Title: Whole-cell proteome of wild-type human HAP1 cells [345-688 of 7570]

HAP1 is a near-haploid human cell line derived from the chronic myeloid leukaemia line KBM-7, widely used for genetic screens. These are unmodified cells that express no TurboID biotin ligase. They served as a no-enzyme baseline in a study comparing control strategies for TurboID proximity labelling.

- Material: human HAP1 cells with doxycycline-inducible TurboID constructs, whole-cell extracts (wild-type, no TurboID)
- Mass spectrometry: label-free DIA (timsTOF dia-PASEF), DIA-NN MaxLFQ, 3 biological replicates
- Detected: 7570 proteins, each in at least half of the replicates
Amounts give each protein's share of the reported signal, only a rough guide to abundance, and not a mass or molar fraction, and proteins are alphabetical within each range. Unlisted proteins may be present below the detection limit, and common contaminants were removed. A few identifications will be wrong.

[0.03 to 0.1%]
- AARS1
- ACLY
- ACOT7
- ACP1
- ACTN4
- ACTR2
- ADH5
- AHSA1
- AIFM1
- AK2
- AKR1A1
- ALDH18A1
- ALDOC
- ANP32E
- APEX1
- API5
- AQR
- ARCN1
- ARPC2
- ARPC4
- ASNS
- ATP5F1C
- ATP5F1D
- ATP5PD
- ATP6V0A1
- BCAT1
- BOLA2
- BZW1
- CACYBP
- CAD
- CALU
- CAND1
- CANX
- CAPZB
- CBX3
- CCAR2
- CCNB1
- CDC37
- CDK1
- CFL2
- CHERP
- CLIC4
- CLNS1A
- CLTA
- CNDP2
- CNN2
- CNN3
- COPA
- COPB1
- COPG1
- CSDE1
- CSNK2B
- CTSD
- CUTA
- CYCS
- DAZAP1
- DBI
- DBN1
- DDAH1
- DDB1
- DDX1
- DDX24
- DDX39A
- DDX39B
- DEK
- DHX15
- DKC1
- DPYSL2
- DRG1
- DSTN
- DUT
- DYNC1H1
- DYNC1LI2
- ECHS1
- ECI1
- EDF1
- EEF1E1
- EFTUD2
- EIF2S3
- EIF3E
- EIF3G
- EIF3H
- EIF3I
- EIF3J
- EIF3K
- EIF3L
- EIF3M
- EIF5
- ELOB
- ENO2
- EPRS1
- ESD
- ESYT1
- ETF1
- ETFB
- FABP5
- FBL
- FEN1
- FH
- FKBP10
- FKBP1A
- FKBP2
- FKBP3
- G6PD
- GANAB
- GARS1
- GDI1
- GLOD4
- GLRX3
- GMPS
- GNL3
- GNPDA1
- GRPEL1
- GSPT1
- GSTO1
- GTF2I
- H1-10
- H2AC21
- HADH
- HDGF
- HINT1
- HMGB2
- HMGB3
- HNRNPH2
- HSD17B10
- HSPA4L
- IARS1
- IDH1
- IGF2BP3
- IPO7
- ITM2A
- JPT1
- LAMTOR5
- LAP3
- LGALS1
- LMNB2
- LRPPRC
- LRRC59
- LRRC8E
- MACROH2A1
- MAPRE1
- MARCKS
- MARCKSL1
- MARS1
- MAT2A
- MCM3
- MCM4
- MCM5
- MCM6
- METTL3
- MTHFD1
- MTPN
- MYH10
- NAA15
- NACAD
- NAP1L4
- NARS1
- NAT10
- NOLC1
- NOP58
- NUDT21
- NUDT5
- NUP62
- NUP98
- OLA1
- OTUB1
- PABPC4
- PABPN1
- PAFAH1B2
- PCMT1
- PDIA4
- PEG10
- PFDN2
- PFDN4
- PFDN5
- PFKP
- PFN2
- PGD
- PGRMC1
- POLR1C
- PPA2
- PPID
- PPM1G
- PPP1CA
- PPP1CC
- PPP1R12A
- PRKDC
- PRPF19
- PRPF6
- PRPF8
- PSMA1
- PSMA2
- PSMA3
- PSMA5
- PSMB2
- PSMB3
- PSMB4
- PSMB5
- PSMB7
- PSMC1
- PSMC2
- PSMC3
- PSMC4
- PSMD1
- PSMD12
- PSMD13
- PSMD14
- PSMD2
- PSMD3
- PSMD4
- PSMD6
- PSME1
- PSME3
- PUF60
- RAB10
- RAB7A
- RABIF
- RAD23B
- RALY
- RBBP7
- RBM14
- RBM39
- RBM8A
- RBMX
- RCC1
- RCC2
- RNH1
- RNPS1
- RO60
- RPA1
- RPL37A
- RPS17
- RPS23
- RPS27A
- RPS27L
- RPS29
- RPSA
- RTCB
- RTRAF
- RUVBL2
- S100A10
- SARNP
- SARS1
- SBDS
- SDE2
- SF1
- SF3A1
- SF3A3
- SF3B1
- SF3B2
- SF3B3
- SF3B6
- SGTA
- SHMT2
- SLIRP
- SMARCA1
- SNRNP200
- SNRNP70
- SNRPC
- SNRPD1
- SNRPF
- SNU13
- SPTAN1
- SRSF6
- SRSF7
- SRSF9
- SSRP1
- STK26
- STOML2
- STRAP
- SUGT1
- SUPT16H
- TARS1
- TFG
- TIGAR
- TIMM13
- TLN1
- TMPO
- TNPO1
- TPD52L2
- TPM3
- TRA2A
- TRA2B
- TRMT112
- TUBB6
- TXNDC12
- TXNDC17
- TXNDC5
- TXNL1
- U2AF1
- UBAP2L
- UBE2D3
- UBE2I
- UBE2M
- UBE2N
- UBR5
- UBXN1
- UFM1
- VARS1
- VBP1
- WDR1
- XPO1
- YARS1
- ZFR
- ZPR1

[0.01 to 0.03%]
- AKR1B1
- ALDH16A1
- APRT
- ARPC3
- ATXN10
- COPB2
- COX5A
- DNAJA2
- EIF2S2
- EIF3D
- ELOC
- GTF3C1
- HADHA
- HDLBP
- HMGA1
- KARS1
- KLC1
- LASP1
- ME1
- MRTO4
- MYBBP1A
- MYDGF
- NAA50
- NAE1
- NDUFAB1
- NES
- NPEPPS
- NUP93
- PDAP1
- PFDN1
- RAB1B
- RRBP1
- SH3BGRL
- SNRPA1
- SRRM2
- TRAPPC12
- UBA2
- UBE2S
- UBE2V1